== Rattus norvegicus Centromere protein V (Cenpv) ==

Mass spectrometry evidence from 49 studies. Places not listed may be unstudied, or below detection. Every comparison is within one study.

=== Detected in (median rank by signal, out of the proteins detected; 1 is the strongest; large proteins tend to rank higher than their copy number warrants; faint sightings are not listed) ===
- Sertoli cells — no. 670 of 4400 (1 study)
- PC12 cells — no. 790 of 3600 (1 study)
- ependymal cells — no. 500 of 1100 (1 study)
- glomerulus — no. 1200 of 6200 (1 study)
- testis — no. 1000 of 4400 (2 studies, 850 to 1200)
- spermatids — no. 1000 of 4200 (1 study)
- submandibular gland — no. 1100 of 4700 (1 study)
- atrial cardiomyocytes — no. 1100 of 4400 (1 study)
- kidney tubules — no. 1300 of 5900 (1 study)
- spermatocytes — no. 1100 of 4300 (1 study)
- cortical neurons — no. 1300 of 4700 (1 study)
- cerebral cortex — no. 1200 of 3900 (1 study)
- INS-1 cells — no. 1500 of 5000 (1 study)
- prostate — no. 1300 of 3900 (1 study)
- NR8383 cells — no. 1800 of 6000 (1 study)
- liver — no. 1400 of 3600 (6 studies, 910 to 2100)
- cochlea — no. 1100 of 2000 (1 study)
- colon — no. 1000 of 1800 (1 study)
- brain — no. 1500 of 3900 (3 studies, 950 to 1600)
- cerebellum molecular layer — no. 1800 of 5100 (1 study)
- medial prefrontal cortex — no. 1700 of 4500 (1 study)
- lung — no. 2400 of 7600 (2 studies, 1500 to 3200)
- visual cortex — no. 1200 of 1900 (1 study)
- hippocampus — no. 2000 of 4800 (7 studies, 1200 to 2900)
- R28 cells — no. 1900 of 4200 (1 study)
- kidney — no. 2400 of 6200 (4 studies, 1600 to 4000)
- nucleus accumbens — no. 2400 of 5900 (2 studies, 2300 to 2500)
- ovary — no. 1600 of 2400 (1 study)
- skeletal muscle — no. 2000 of 3400 (1 study)
- thymus — no. 2300 of 3800 (1 study)
- trigeminal ganglion — no. 2700 of 4800 (1 study)
- cerebellar white matter — no. 2800 of 4900 (1 study)
- medial amygdala — no. 2700 of 4500 (1 study)
- heart — no. 3400 of 6400 (3 studies, 3000 to 4000)
- neurointermediate lobe of pituitary — no. 3800 of 7400 (2 studies, 3500 to 4000)
- bone marrow mesenchymal stromal cells — no. 3800 of 7300 (1 study)
- frontal cortex — no. 3800 of 6700 (1 study)

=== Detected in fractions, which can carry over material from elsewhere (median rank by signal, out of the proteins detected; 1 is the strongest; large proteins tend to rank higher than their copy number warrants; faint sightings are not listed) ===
- forebrain, nucleus — no. 64 of 850 (1 study)
- liver, microsomes — no. 560 of 5400 (1 study)
- INS-1E cells, nucleus — no. 1900 of 9300 (1 study)
- L6 myoblasts, membranes — no. 1800 of 6200 (1 study)

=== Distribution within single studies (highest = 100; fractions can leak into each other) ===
- testis 100, lung 47, kidney 44, skeletal muscle 27
- fractions of INS-1E cells: nucleus 100, whole 3, membranes 2

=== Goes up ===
- 7-day myotubes vs undifferentiated myoblasts [membrane-enriched fraction of rat L6 myoblast cell line differentiated into myotubes]: 1.6x (n=3)

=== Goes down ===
- doxorubicin vs saline [hearts of young Sprague-Dawley rats, males and females pooled]: 1.5x (n=6)

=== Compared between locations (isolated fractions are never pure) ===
- nucleus vs total lysate [Rattus norvegicus INS-1E cells]: 28x higher (n=3)
- testis vs kidney [Rattus norvegicus]: 2.3x higher (n=4)